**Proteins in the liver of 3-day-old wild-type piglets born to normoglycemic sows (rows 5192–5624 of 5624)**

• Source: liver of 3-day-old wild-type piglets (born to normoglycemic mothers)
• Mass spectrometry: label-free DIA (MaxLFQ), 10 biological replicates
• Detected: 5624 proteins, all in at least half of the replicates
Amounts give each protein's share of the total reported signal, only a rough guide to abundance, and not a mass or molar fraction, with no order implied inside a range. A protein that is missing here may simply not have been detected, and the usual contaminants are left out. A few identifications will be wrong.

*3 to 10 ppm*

| Gene | Protein id | Protein name |
| --- | --- | --- |
| ABCB6 | F1SR85 | ABC-type heme transporter ABCB6 |
| ADGRE1 | A0A287A168 | Adhesion G protein-coupled receptor E1 |
| AHR | I3LF82 | Aryl hydrocarbon receptor |
| AKT1 | A0A287AR39 | RAC-PK-alpha |
| ALG1 | A0A5G2R104 | Uncharacterized protein |
| ANAPC1 | A0A286ZW91 | Anaphase-promoting complex subunit 1 |
| ANKRD44 | A0A287B787 | Uncharacterized protein |
| AP1S2 | A0A5G2R8Q1 | AP complex subunit sigma |
| APBB2 | A0A287AC60 | Amyloid beta precursor protein binding family B member 2 |
| ARF2 | A0A287A7C1 | Uncharacterized protein |
| ARHGAP4 | F1S291 | Rho GTPase activating protein 4 |
| ARHGAP42 | A0A5G2QN72 | Rho GTPase activating protein 42 |
| ARHGEF11 | A0A5G2QW79 | Rho guanine nucleotide exchange factor 11 |
| ARHGEF26 | I3LS68 | Rho guanine nucleotide exchange factor 26 |
| ARNT | A0A5G2QRH6 | Aryl hydrocarbon receptor nuclear translocator |
| ART4 | A0A5G2Q9G3 | NAD(P)(+)--arginine ADP-ribosyltransferase |
| ASPA | B1PK17 | Aspartoacylase |
| ATAD2B | A0A287BGV4 | ATPase family AAA domain containing 2B |
| ATF7 | A0A287A0S2 | Cyclic AMP-dependent transcription factor ATF-7 |
| ATF7IP | A0A286ZST1 | Activating transcription factor 7 interacting protein |
| ATG14 | F1SSN7 | Autophagy related 14 |
| ATG16L1 | A0A287A5J3 | Autophagy related 16 like 1 |
| ATP11A | A0A287B7D1 | Phospholipid-transporting ATPase |
| BCL2L1 | O77737 | Bcl-2-like protein 1 |
| BLZF1 | A0A5G2QVQ3 | Basic leucine zipper nuclear factor 1 |
| C10H1orf53 | A0A287B7D8 | Chromosome 10 C1orf53 homolog |
| C12H17orf75 | A0A287B2Y5 | Chromosome 12 C17orf75 homolog |
| C1RL | F1SLV7 | Complement C1r subcomponent like |
| C2 | F1RQW7 | C3/C5 convertase |
| C4H8orf33 | A0A5G2QAQ2 | Chromosome 4 C8orf33 homolog |
| C5H12orf73 | A0A287B1Y8 | Chromosome 5 C12orf73 homolog |
| C6H19orf54 | A0A286ZWY2 | Chromosome 6 C19orf54 homolog |
| CALML4 | I3LQD0 | Calmodulin like 4 |
| CAPN7 | A0FKG7 | Calpain-7 |
| CCDC102A | I3LHY5 | Coiled-coil domain containing 102A |
| CCDC141 | F1RZC6 | Ig-like domain-containing protein |
| CCM2 | A0A286ZWP0 | CCM2 scaffold protein |
| CD109 | A0A5G2Q991 | CD109 molecule |
| CD180 | Q7YRL4 | CD180 antigen |
| CD58 | F1SAX5 | CD58 molecule |
| CDC20 | Q5H7C0 | Cell division cycle protein 20 homolog |
| CDC23 | F1RH91 | Cell division cycle 23 |
| CDH13 | A0A5G2QF74 | Cadherin-13 |
| CDK6 | K7GT60 | Cyclin-dependent kinase 6 |
| CDK7 | A0A287BKU6 | Cell division protein kinase 7 |
| CEPT1 | A0A286ZML4 | Choline/ethanolamine phosphotransferase 1 |
| CFAP410 | A0A481C5X7 | Nuclear encoded mitochondrial protein C21orf2 isoform 3 |
| CIB1 | A0A5G2QSI6 | Calcium and integrin binding 1 |
| CLDND1 | A0A287BJZ5 | Claudin domain containing 1 |
| CLIP2 | A0A286ZX08 | Uncharacterized protein |
| CMSS1 | A0A5G2R5Z7 | Cms1 ribosomal small subunit homolog |
| CMTM4 | A0A286ZIP7 | CKLF like MARVEL transmembrane domain containing 4 |
| COQ10B | F1SMZ8 | Coenzyme Q10B |
| CPEB3 | A0A286ZS65 | Cytoplasmic polyadenylation element binding protein 3 |
| CPN1 | F1S8V7 | Carboxypeptidase N catalytic chain |
| CSF1R | A0A5G2QIU0 | Colony stimulating factor 1 receptor |
| CXXC1 | A0A287AHW1 | CXXC-type zinc finger protein 1 |
| CYLD | A0A287ACG0 | Deubiquitinating enzyme CYLD |
| CYRIA | F2Z5E7 | CYFIP related Rac1 interactor A |
| DAB2IP | A0A5G2Q9F3 | DAB2 interacting protein |
| DALRD3 | F1SKI7 | DALR anticodon binding domain containing 3 |
| DAXX | A0A287BKA1 | Death domain-associated protein 6 |
| DCP1A | I3LHS8 | mRNA-decapping enzyme 1A |
| DDX60 | A0A287ABK4 | DExD/H-box helicase 60 |
| DENND5B | A0A287BNA8 | DENN domain containing 5B |
| DHX35 | A0A287B5Q0 | RNA helicase |
| DHX38 | F1S3A8 | RNA helicase |
| DHX58 | F1S0P6 | RNA helicase |
| DLGAP5 | A0A5G2Q9D1 | DLG associated protein 5 |
| DMAC2 | A0A287AY21 | Distal membrane arm assembly complex 2 |
| DNAJC12 | A0A287ACZ6 | DnaJ heat shock protein family (Hsp40) member C12 |
| DPAGT1 | F1SAH5 | GlcNAc-1-P transferase |
| DPP8 | F1SJK7 | Dipeptidyl peptidase 8 |
| DUSP12 | A0A287AVJ4 | Protein-tyrosine-phosphatase |
| EDEM2 | A0A287A2J0 | alpha-1,2-Mannosidase |
| EFNA1 | Q06AS9 | Ephrin-A1 |
| EIF4ENIF1 | A0A286ZWZ3 | Eukaryotic translation initiation factor 4E nuclear import factor 1 |
| ELL | A0A287A4W2 | Elongation factor for RNA polymerase II |
| EOGT | A0A5G2R9Z5 | EGF domain specific O-linked N-acetylglucosamine transferase |
| EPB41L3 | A0A287BGM2 | Erythrocyte membrane protein band 4.1 like 3 |
| ERRFI1 | A0A287A7S3 | ERBB receptor feedback inhibitor 1 |
| EXT2 | F1SHI1 | Exostosin glycosyltransferase 2 |
| EXTL2 | F1S568 | Exostosin like glycosyltransferase 2 |
| FAM172A | I3L892 | Family with sequence similarity 172 member A |
| FAM83H | A0A287AQ14 | Family with sequence similarity 83 member H |
| FBLIM1 | A0A287B044 | Filamin binding LIM protein 1 |
| FBXO38 | F1RLB1 | F-box protein 38 |
| FBXO4 | A0A480JTG0 | F-box only protein 4 |
| FCF1 | A0A287APX5 | FCF1 rRNA-processing protein |
| FCHSD2 | A0A287ABS6 | FCH and double SH3 domains 2 |
| FGD5 | F1SPI5 | FYVE, RhoGEF and PH domain containing 5 |
| FHOD1 | A0A287AI85 | Formin homology 2 domain containing 1 |
| FNBP4 | A0A286ZYE8 | Formin binding protein 4 |
| FOXO1 | A4L7N3 | Forkhead box protein O1 |
| FRMD8 | A0A480S6K5 | FERM domain containing 8 |
| FSTL1 | A0A287BP22 | Follistatin like 1 |
| GALC | F1SDZ2 | Galactocerebrosidase |
| GAREM1 | F1SAL5 | GRB2 associated regulator of MAPK1 subtype 1 |
| GINS3 | F1RFT0 | DNA replication complex GINS protein PSF3 |
| GLE1 | F1RR80 | GLE1-like protein |
| GOLT1B | A0A5G2RA88 | Golgi transport 1B |
| GPALPP1 | A0A287A3Y1 | GPALPP motifs-containing protein 1 |
| GPAT4 | A0A5G2R8T1 | Glycerol-3-phosphate acyltransferase 4 |
| GPATCH8 | A0A287AKX2 | Uncharacterized protein |
| GPCPD1 | A0A287B7N9 | Glycerophosphocholine phosphodiesterase |
| GPN1 | F1SEE2 | GPN-loop GTPase |
| GRAMD4 | A0A287AWW9 | GRAM domain containing 4 |
| GTF3C2 | A0A286ZSL1 | General transcription factor IIIC subunit 2 |
| GTF3C3 | F1SN14 | General transcription factor 3C polypeptide 3 isoform 1 |
| GUCY1A2 | I3L9I5 | Guanylate cyclase |
| HBZ | F1RGX7 | Hemoglobin subunit zeta |
| HJV | A0A287AYZ9 | Hemojuvelin BMP co-receptor |
| HMBOX1 | A0A287AMR0 | Homeobox containing 1 |
| ICAM3 | K7GR08 | Intercellular adhesion molecule 3 |
| IFIH1 | A0A286ZT21 | RNA helicase |
| IGFBP3 | P16611 | Insulin-like growth factor-binding protein 3 |
| IKBIP | A0A287AQU0 | Inhibitor of nuclear factor kappa-B kinase-interacting protein isoform 1 |
| IL1R1 | A0A5G2QSI4 | Interleukin 1 receptor type 1 |
| IL6ST | A0A5G2QW91 | Interleukin 6 signal transducer |
| ILRUN | A0A287ACB5 | Inflammation and lipid regulator with UBA-like and NBR1-like domains |
| INPP5D | A0A287ABR0 | Phosphatidylinositol-3,4,5-trisphosphate 5-phosphatase |
| IPO13 | A0A480P7K9 | Importin-13 |
| ITPKB | A0A287BCW8 | Kinase |
| KATNA1 | I3LVP8 | Katanin p60 ATPase-containing subunit A1 |
| KHNYN | F1SGR7 | KH and NYN domain containing |
| KIAA1671 | A0A286ZK70 | Tankyrase_bdg_C domain-containing protein |
| KIF16B | A0A287AE13 | Uncharacterized protein |
| KIFC1 | F1RZS7 | Kinesin-like protein |
| KLHL25 | F1SCI5 | Ectoderm-neural cortex protein 2 |
| KPTN | A0A286ZN41 | Kaptin, actin binding protein |
| L1CAM | A0A5G2QE80 | Uncharacterized protein |
| LIFR | A0A287AJF9 | Uncharacterized protein |
| LMOD1 | A0A286ZWL1 | Leiomodin-1 |
| LOC100736951 | F1SNU4 | 15 kDa protein B-like |
| LPIN3 | F1SDV3 | Phosphatidate phosphatase |
| LRCH1 | A0A287A2G7 | Leucine rich repeats and calponin homology domain containing 1 |
| LSM14B | A0A287BAU6 | LSM family member 14B |
| LTV1 | A0A287BEJ0 | Protein LTV1 homolog |
| LY9 | F1S173 | Lymphocyte antigen 9 |
| LYSMD1 | F1SSY1 | LysM domain containing 1 |
| MADD | A0A286ZQM2 | MAP kinase-activating death domain protein |
| MAP2K5 | A0A287BSE9 | Uncharacterized protein |
| MAP3K7 | A0A287A5U5 | Mitogen-activated protein kinase kinase kinase 7 |
| MAP4K3 | A0A287BLU0 | Mitogen-activated protein kinase kinase kinase kinase 3 |
| MAST3 | A0A286ZPK1 | Non-specific serine/threonine protein kinase |
| MBD1 | A0A286ZZD2 | Methyl-CpG-binding domain protein 1 isoform X24 |
| MED15 | A0A286ZWD5 | Mediator of RNA polymerase II transcription subunit 15 |
| MED16 | F1S6T0 | Mediator of RNA polymerase II transcription subunit 16 |
| MED23 | A0A5G2QJ97 | Mediator complex subunit 23 |
| MED4 | A0A286ZZ81 | Mediator of RNA polymerase II transcription subunit 4 |
| MERTK | A0A287A2E8 | Receptor protein-tyrosine kinase |
| METTL13 | F1S7S8 | EEF1A lysine and N-terminal methyltransferase |
| METTL16 | A0A287A9Q7 | U6 small nuclear RNA (adenine-(43)-N(6))-methyltransferase |
| METTL26 | A0A287AEX2 | Methyltransferase like 26 |
| MICAL3 | A0A286ZSN1 | F-actin monooxygenase |
| MICALL1 | A0A287A7W9 | MICAL like 1 |
| MID1 | A0A5G2R4L4 | E3 ubiquitin-protein ligase Midline-1 |
| MIER1 | A0A286ZLT1 | Mesoderm induction early response protein 1 |
| MKI67 | I3LF70 | Marker of proliferation Ki-67 |
| MKLN1 | A0A287B7X4 | Muskelin 1 |
| MKRN2 | A0A286ZRU8 | Probable E3 ubiquitin-protein ligase makorin-2 |
| MROH1 | A0A287BD47 | Maestro heat like repeat family member 1 |
| MRPS18C | A0A287AA83 | Mitochondrial ribosomal protein S18C |
| MSH3 | A0A287A9R8 | DNA mismatch repair protein |
| MSR1 | K7GNV7 | Macrophage scavenger receptor 1 |
| MTA1 | A0A286ZS52 | Metastasis associated 1 |
| MTFR1 | A0A287AF55 | Mitochondrial fission regulator 1 |
| MTMR14 | A0A287AG95 | Uncharacterized protein |
| MVB12B | A0A287AAQ1 | Multivesicular body subunit 12B |
| MYO5B | A0A5G2R6M1 | Uncharacterized protein |
| NADK | A0A286ZVW4 | NAD(+) kinase |
| NAV2 | A0A287BA03 | Neuron navigator 2 |
| NBR1 | A0A287AM12 | NBR1 autophagy cargo receptor |
| NCAPD3 | A0A5G2R3T2 | Condensin-2 complex subunit D3 |
| NCF4 | A0A480XKX3 | Neutrophil cytosol factor 4 isoform X3 |
| NCKAP1L | A0A287BK88 | NCK associated protein 1 like |
| NCKIPSD | F1SKK3 | NCK interacting protein with SH3 domain |
| NEIL1 | A0A287A8W2 | DNA-(apurinic or apyrimidinic site) lyase |
| NEK1 | A0A286ZYY1 | NIMA related kinase 1 |
| NEXN | A0A287AN24 | Nexilin F-actin binding protein |
| NF1 | F1RJ58 | Neurofibromin 1 |
| NFATC2IP | A0A287BF16 | Nuclear factor of activated T cells 2 interacting protein |
| NFKBIA | Q08353 | NF-kappa-B inhibitor alpha |
| NHSL3 | A0A5G2QAG4 | NHS like 3 |
| NIP7 | Q56P27 | 60S ribosome subunit biogenesis protein NIP7 homolog |
| NKIRAS2 | F2Z555 | NF-kappa-B inhibitor-interacting Ras-like protein 2 isoform a |
| NME7 | A0A287AWY0 | Nucleoside diphosphate kinase 7 |
| NOC4L | A0A287BAD7 | Nucleolar complex associated 4 homolog |
| NOL8 | F1SUF5 | Nucleolar protein 8 |
| NOM1 | F1SHV6 | MI domain-containing protein |
| NOP14 | F1S8P8 | NOP14 nucleolar protein |
| NOP9 | F1SGQ1 | NOP9 nucleolar protein |
| NOTCH1 | A0A287B1L8 | Neurogenic locus notch homolog protein 1 |
| NPR3 | A0A287ALM6 | Atrial natriuretic peptide receptor 3 isoform 1 |
| NR2C2 | A0A5G2QXR1 | Nuclear receptor subfamily 2 group C member 2 |
| NRP2 | A0A287B2K4 | Neuropilin |
| NRXN1 | A0A5G2R712 | Uncharacterized protein |
| NSL1 | F1S2W3 | NSL1 component of MIS12 kinetochore complex |
| NSUN6 | A0A287A8K3 | SAM_MT_RSMB_NOP domain-containing protein |
| NTAQ1 | F1RR17 | Protein N-terminal glutamine amidohydrolase |
| NTMT1 | A0A5G2QK51 | N-terminal Xaa-Pro-Lys N-methyltransferase 1 |
| NUDT7 | A0A5G2QLN6 | Nudix hydrolase 7 |
| NUDT8 | A0A287BI57 | Nudix hydrolase domain-containing protein |
| ORC2 | A0A287A255 | Origin recognition complex subunit 2 |
| OSBPL3 | I3LUQ9 | Oxysterol-binding protein |
| OTUD7B | F1SDG3 | Ubiquitinyl hydrolase 1 |
| PACS1 | A0A287BMC4 | Phosphofurin acidic cluster sorting protein 1 |
| PAG1 | F1RXA1 | Phosphoprotein membrane anchor with glycosphingolipid microdomains 1 |
| PAK1 | A0A286ZYT3 | Non-specific serine/threonine protein kinase |
| PALD1 | A0A287BIB2 | Phosphatase domain containing paladin 1 |
| PARG | F1SDW4 | Poly(ADP-ribose) glycohydrolase |
| PCF11 | F1STU9 | PCF11 cleavage and polyadenylation factor subunit |
| PCSK9 | I3LGB2 | Proprotein convertase 9 |
| PDE5A | A0A286ZX07 | Phosphodiesterase |
| PDK2 | A0A287BSA1 | Protein-serine/threonine kinase |
| PDP2 | A0A287B2X3 | Pyruvate dehydrogenase acetyl-transferring-phosphatase 2, mitochondrial |
| PEAK1 | F1SJ90 | Pseudopodium enriched atypical kinase 1 |
| PFKFB2 | A0A287BHB1 | 6-phosphofructo-2-kinase |
| PHC2 | I3LIR0 | Polyhomeotic homolog 2 |
| PHYKPL | A0A287ATW9 | 5-phosphohydroxy-L-lysine phospho-lyase |
| PI4KB | A0A286ZI42 | Phosphatidylinositol 4-kinase beta |
| PLEKHG3 | A0A287AFV8 | Pleckstrin homology and RhoGEF domain containing G3 |
| PLK1 | I3LII4 | Serine/threonine-protein kinase PLK |
| PLTP | A0A5G2QTX6 | BPI2 domain-containing protein |
| POGZ | A0A286ZXB6 | Pogo transposable element derived with ZNF domain |
| POLR1G | I3LDT1 | DNA-directed RNA polymerase I subunit RPA34 isoform 1 |
| POLR3C | F1SDD7 | DNA-directed RNA polymerase III subunit RPC3 |
| POMP | A0A287A1K8 | Proteasome maturation protein |
| POMT1 | F1S0W3 | Dolichyl-phosphate-mannose--protein mannosyltransferase |
| PPTC7 | F1RNM7 | Protein phosphatase |
| PREX1 | A0A286ZUE0 | Phosphatidylinositol-3,4,5-trisphosphate dependent Rac exchange factor 1 |
| PRIM2 | A0A287BKW0 | DNA primase large subunit |
| PRKCB_tv2 | K9J4L8 | Protein kinase C |
| PRNP | P49927 | Major prion protein |
| PRPF18 | A0A286ZQZ9 | PRP18 homolog |
| PRPF39 | F1SI15 | Pre-mRNA processing factor 39 |
| PRPH | F1SHC0 | Peripherin |
| PTGIS | A0A5G2QT35 | Prostacyclin synthase |
| PTK7 | A0A5G2R1C1 | Uncharacterized protein |
| PXMP4 | A0A287BPP4 | Peroxisomal membrane protein 4 |
| RAB11FIP1 | A0A287AW49 | Uncharacterized protein |
| RAB22A | A5GHL0 | RAB22A, member RAS oncogene family |
| RABGAP1L | A0A287A8Y2 | Uncharacterized protein |
| RALGAPB | I3LRQ6 | Ral GTPase activating protein non-catalytic subunit beta |
| RB1CC1 | A0A286ZKU3 | RB1 inducible coiled-coil 1 |
| RBM28 | A0A5G2QJH6 | RNA binding motif protein 28 |
| RBPMS2 | F1S0B2 | RNA binding protein, mRNA processing factor 2 |
| RBSN | A0A287AVI7 | Rabenosyn, RAB effector |
| RCL1 | F1SK46 | RNA terminal phosphate cyclase like 1 |
| REEP3 | A0A287ARX4 | Receptor expression-enhancing protein |
| REL | A0A287BI09 | REL proto-oncogene, NF-kB subunit |
| REXO4 | I3L751 | RNA exonuclease 4 |
| RFESD | F1REY7 | Rieske Fe-S domain containing |
| RFX1 | A0A287AKP3 | Regulatory factor X1 |
| RFX5 | A0A286ZNU7 | Regulatory factor X5 |
| RILPL1 | A0A287A6M5 | RILP-like protein 1 isoform 1 |
| RIOX1 | A0A287A2W8 | Bifunctional lysine-specific demethylase and histidyl-hydroxylase |
| RMC1 | A0A287A4H7 | Regulator of MON1-CCZ1 |
| RMND5A | A0A287A873 | RING-type E3 ubiquitin transferase |
| RNF13 | I3LG86 | RING-type E3 ubiquitin transferase |
| RNF135 | F1RKW3 | E3 ubiquitin-protein ligase RNF135 isoform 1 |
| RPP25L | F1SEB9 | Ribonuclease P protein subunit p25-like protein |
| RPRD1A | A0A287B672 | Regulation of nuclear pre-mRNA domain containing 1A |
| RRM2B | A0A287BIW2 | Ribonucleotide reductase regulatory TP53 inducible subunit M2B |
| RRP1B | A0A287B786 | Ribosomal RNA processing 1B |
| RSF1 | A0A5G2RMY9 | Remodeling and spacing factor 1 |
| RSRC1 | A0A5G2QD10 | Arginine and serine rich coiled-coil 1 |
| SAP30L | A0A287ABA7 | Histone deacetylase complex subunit SAP30L isoform 1 |
| SASH1 | A0A286ZVI6 | SAM and SH3 domain containing 1 |
| SBSPON | A0A480WBM1 | Somatomedin B and thrombospondin type 1 domain containing |
| SEC61A2 | A0A287AUZ6 | SEC61 translocon subunit alpha 2 |
| SESN2 | A0A5G2QR10 | Sestrin 2 |
| SGCD | A0A5K1VFF8 | Sarcoglycan delta |
| SGF29 | A0A287AHX2 | SAGA complex associated factor 29 |
| SHARPIN | F1RSN0 | SHANK associated RH domain interactor |
| SIRT1 | A7LKB1 | NAD-dependent protein deacetylase sirtuin-1 isoform a |
| SLC26A6 | A0A287BA87 | Solute carrier family 26 member 6 |
| SLC2A10 | A0A287AYR1 | Solute carrier family 2 member 10 |
| SLC4A4 | Q4U116 | Electrogenic sodium bicarbonate cotransporter 1 |
| SLC7A2 | A8I499 | Cationic amino acid transporter 2 |
| SLU7 | F1RR54 | Pre-mRNA-splicing factor SLU7 |
| SMAD4 | Q9GKQ9 | Mothers against decapentaplegic homolog 4 |
| SMG1 | A0A287B556 | Non-specific serine/threonine protein kinase |
| SMG6 | F1RHH0 | SMG6 nonsense mediated mRNA decay factor |
| SMG9 | A0A287B0K1 | Protein SMG9 |
| SNX33 | F1SJ74 | Sorting nexin 33 |
| SNX7 | A0A287A7X2 | Sorting nexin 7 |
| SP110 | A0A287A1X3 | SP110 nuclear body protein |
| SPATA13 | A0A286ZT43 | Uncharacterized protein |
| SPATA5L1 | A0A287BG18 | Spermatogenesis associated 5 like 1 |
| SPECC1L | A0A286ZN90 | Cytospin-A |
| SPG11 | F1SN22 | SPG11 vesicle trafficking associated, spatacsin |
| SPPL2B | A0A287BCL8 | Signal peptide peptidase like 2B |
| SPRYD3 | A0A286ZWX7 | SPRY domain containing 3 |
| SRGAP2 | A0A287B3E0 | Uncharacterized protein |
| SRPK2 | A0A287A5X3 | SRSF protein kinase 2 |
| SSNA1 | A0A287AHZ7 | Uncharacterized protein |
| STAU2 | A0A287A6A7 | Double-stranded RNA-binding protein Staufen homolog 2 |
| STXBP5 | A0A287A335 | Syntaxin binding protein 5 |
| SURF2 | A0A286ZTU1 | Surfeit 2 |
| SYDE1 | F1SAN7 | Synapse defective Rho GTPase homolog 1 |
| TAF4 | I3LSM9 | TATA-box binding protein associated factor 4 |
| TAF6 | A0A287B947 | TATA-box binding protein associated factor 6 |
| TAF8 | I3LJV3 | TBP-associated factor 8 |
| TBC1D1 | A0A286ZWF1 | TBC1 domain family member 1 |
| TBC1D2B | I3LTB3 | TBC1 domain family member 2B |
| TBCK | A0A286ZZQ2 | TBC1 domain containing kinase |
| TCP11L1 | I3L8N0 | T-complex 11 like 1 |
| TEX10 | A0A287AR35 | Testis expressed 10 |
| TK2 | A0A287BE40 | Thymidine kinase 2 |
| TMCO6 | F1RGE4 | Transmembrane and coiled-coil domains 6 |
| TMEM102 | I3LIU7 | Transmembrane protein 102 |
| TNFAIP8 | A0A287BSQ7 | TNF alpha induced protein 8 |
| TOP3B | F1RL05 | DNA topoisomerase |
| TOR4A | F1RVY0 | Torsin family 4 member A |
| TRIM22 | F1RLV7 | Uncharacterized protein |
| TRIM65 | F1RW04 | Tripartite motif containing 65 |
| TRIO | A0A5G2R646 | Non-specific serine/threonine protein kinase |
| TRMT1L | I3LG35 | TRMT1-like protein |
| TRMU | F1SM74 | Mitochondrial tRNA-specific 2-thiouridylase 1 |
| TRRAP | A0A286ZTI2 | Transformation/transcription domain associated protein |
| TSC1 | A0A5G2Q7R6 | Uncharacterized protein |
| TSEN15 | A0A5G2QT76 | Sen15 domain-containing protein |
| TTC19 | A0A287A7T9 | Tetratricopeptide repeat domain 19 |
| TTC7B | A0A287ADK4 | Tetratricopeptide repeat domain 7B |
| TTYH3 | F1RI78 | Protein tweety homolog |
| TYK2 | A0A286ZVG5 | Non-specific protein-tyrosine kinase |
| UBR5 | A0A287A3E6 | Ubiquitin protein ligase E3 component n-recognin 5 |
| UHRF1 | A0A287BKE5 | RING-type E3 ubiquitin transferase |
| UHRF1BP1L | A0A286ZNX5 | UHRF1 binding protein 1 like |
| UIMC1 | A0P8Z5 | BRCA1-A complex subunit RAP80 |
| USF1 | A0A287BJI0 | Upstream transcription factor 1 |
| USP38 | F1RRG6 | Ubiquitin carboxyl-terminal hydrolase |
| UTP20 | F1SRI4 | UTP20 small subunit processome component |
| UTP6 | A0A287ADC2 | Uncharacterized protein |
| UXT | A0A5K1UWD6 | Ubiquitously expressed prefoldin like chaperone |
| VCAN | F1REZ3 | Uncharacterized protein |
| VCPKMT | A0A287B739 | Valosin containing protein lysine methyltransferase |
| VPS41 | A0A286ZQ74 | Vacuolar protein sorting-associated protein 41 homolog |
| WAC | F1SE54 | WW domain containing adaptor with coiled-coil |
| WAS | A0A286ZTG3 | WASP actin nucleation promoting factor |
| WDR59 | A0A287A8H2 | WD repeat domain 59 |
| WRNIP1 | F1RWX5 | ATPase WRNIP1 isoform 1 |
| YOD1 | A0A287AKB2 | Ubiquitin thioesterase OTU1 |
| YY1 | K9IVK7 | YY1 transcription factor |
| ZC3H13 | A0A5G2QA93 | Zinc finger CCCH-type containing 13 |
| ZEB2 | A0A287A7B6 | Zinc finger E-box binding homeobox 2 |
| ZHX1 | F1RR15 | Zinc fingers and homeoboxes 1 |
| ZNF318 | F1RRM3 | Zinc finger protein 318 |
| ZNF787 | F1RMK7 | Zinc finger protein 787 |
| ZSWIM8 | F1SU41 | Zinc finger SWIM-type containing 8 |

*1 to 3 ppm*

| Gene | Accession | Name |
| --- | --- | --- |
| ABITRAM | F1SP28 | Actin-binding transcription modulator |
| ADAP1 | A0A5G2QSX2 | ArfGAP with dual PH domains 1 |
| AFF4 | I3L7N2 | AF4/FMR2 family member 4 |
| APCS | O19063 | Serum amyloid P-component |
| APTX | Q7YRZ1 | Aprataxin |
| AXL | A0A287A9T7 | Receptor protein-tyrosine kinase |
| B3GNT2 | F1SIW5 | Hexosyltransferase |
| BMI1 | A0A287A130 | RING-type domain-containing protein |
| BMPR2 | A0A5G2QG49 | Receptor protein serine/threonine kinase |
| BRD8 | A0A287BBE7 | Bromodomain containing 8 |
| C1H9orf40 | A0A287BRB9 | Chromosome 1 C9orf40 homolog |
| CDC16 | A0A287B3F6 | Cell division cycle 16 |
| CDKN1B | Q9BDC3 | Cyclin-dependent kinase inhibitor 1B |
| CHD8 | A0A287BN32 | Chromodomain-helicase-DNA-binding protein 8 |
| DENND1A | A0A287APB5 | DENN domain containing 1A |
| DGCR8 | A0A286ZJ19 | DGCR8 microprocessor complex subunit |
| DNMBP | A0A287A8W6 | Dynamin-binding protein |
| EIF2AK4 | A0A286ZMH8 | Non-specific serine/threonine protein kinase |
| EPX | F1RSB4 | Eosinophil peroxidase |
| ERI3 | A0A287AU19 | ERI1 exoribonuclease family member 3 |
| FILIP1L | A0A287AM29 | Filamin A interacting protein 1 like |
| FOXO3 | F1RT23 | Forkhead box O3 |
| FOXP4 | A0A287BJR2 | Forkhead box P4 |
| GTF2E2 | F1RX65 | Transcription initiation factor IIE subunit beta |
| GTF3C5 | A0A287A381 | Uncharacterized protein |
| HELB | A0A287AAH7 | DNA helicase B |
| HELZ | A0A287B474 | Helicase with zinc finger |
| IL6R | O18796 | Interleukin-6 receptor subunit alpha |
| KIF2A | A0A286ZJI6 | Kinesin-like protein |
| LARP1B | A0A287A176 | La ribonucleoprotein 1B |
| LAX1 | A0A287BQK3 | Lymphocyte transmembrane adaptor 1 |
| LIPT2 | I3LDL3 | Putative lipoyltransferase 2, mitochondrial |
| LOC100739508 | A0A5G2QMB0 | GST class-pi |
| LRRC14 | A0A286ZQY7 | Leucine-rich repeat-containing protein 14 |
| MAPK8IP3 | A0A287A3B0 | Mitogen-activated protein kinase 8 interacting protein 3 |
| MED14 | A0A5G2R0U2 | Mediator of RNA polymerase II transcription subunit 14 |
| MED22 | A0A286ZVP6 | Mediator complex subunit 22 |
| MGAM | A0A287A042 | Maltase-glucoamylase |
| MIEF1 | A0A287ALN3 | Mitochondrial dynamics protein MID51 isoform X1 |
| MPHOSPH8 | A0A287ADG4 | Chromo domain-containing protein |
| MYO1F | A0A5G2Q742 | Myosin IF |
| NCF1 | F1RJL1 | Uncharacterized protein |
| NOVA2 | A0A286ZQL5 | NOVA alternative splicing regulator 2 |
| NSMAF | A0A287A053 | Neutral sphingomyelinase activation associated factor |
| NSRP1 | A0A286ZTW4 | Coiled-coil domain-containing protein 55 |
| OGFOD2 | F1RFJ5 | 2-oxoglutarate and iron dependent oxygenase domain containing 2 |
| OSBPL10 | F1RRF0 | Oxysterol-binding protein |
| PACS2 | A0A287BDR5 | Phosphofurin acidic cluster sorting protein 2 |
| PASK | F1SI05 | PAS domain containing serine/threonine kinase |
| PDK3 | A0A287AHT1 | Protein-serine/threonine kinase |
| PIK3CA | A0A5K1UB41 | Phosphatidylinositol-4,5-bisphosphate 3-kinase |
| PKP4 | A0A287AZQ8 | Plakophilin 4 |
| PLEKHA4 | A0A5G2RHU7 | Pleckstrin homology domain containing A4 |
| PLXDC2 | A0A287A016 | Plexin domain containing 2 |
| PNPLA6 | A0A286ZW95 | Patatin like phospholipase domain containing 6 |
| RAB3IP | A0A286ZRG6 | Uncharacterized protein |
| RIC1 | A0A287ATJ9 | Protein RIC1 homolog |
| RIF1 | F1SHX3 | Replication timing regulatory factor 1 |
| RPL7L1 | A5GFQ0 | Large ribosomal subunit protein uL30 |
| RSBN1 | A0A286ZW74 | Round spermatid basic protein 1 |
| SLC35D2 | A0A287BFE7 | UDP-N-acetylglucosamine/UDP-glucose/GDP-mannose transporter |
| SOAT1 | I3L5S1 | O-acyltransferase |
| SPAST | Q719N1 | Spastin |
| STEEP1 | F2Z566 | STING ER exit protein |
| SUZ12 | A0A287A167 | SUZ12 polycomb repressive complex 2 subunit |
| TNFRSF6B | I3LV51 | Zinc finger CCCH-type with G patch domain-containing protein |
| TNK2 | A0A286ZT97 | Non-specific protein-tyrosine kinase |
| TRIM33 | I3LBT0 | Tripartite motif containing 33 |
| TTL | P38160 | Tubulin--tyrosine ligase |
| TXNIP | Q2HY40 | Thioredoxin-interacting protein |
| UCHL1 | Q6SEG5 | Ubiquitin carboxyl-terminal hydrolase isozyme L1 |
| USP48 | A0A5G2R1A6 | Ubiquitinyl hydrolase 1 |
| VPS37B | F1REY0 | VPS37B subunit of ESCRT-I |
| ZC3HAV1L | A0A287BCI1 | Zinc finger CCCH-type containing, antiviral 1 like |
| ZFAND1 | I3LA10 | AN1-type zinc finger protein 1 |

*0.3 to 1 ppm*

| Symbol | Accession | Description |
| --- | --- | --- |
| CCDC8 | A0A287BR87 | Coiled-coil domain containing 8 |
| EEPD1 | A0A287BQI4 | Endonuclease/exonuclease/phosphatase family domain-containing protein 1 |
| KIF22 | A0A287AHT0 | Kinesin-like protein |
| PANK3 | F1RR90 | Pantothenate kinase 3 |
| PIGN | A0A287A0N3 | GPI ethanolamine phosphate transferase 1 |
| TRIM4 | F1RNQ5 | E3 ubiquitin-protein ligase TRIM4 isoform beta |
| UGGT2 | A0A5G2QEQ4 | UDP-glucose glycoprotein glucosyltransferase 2 |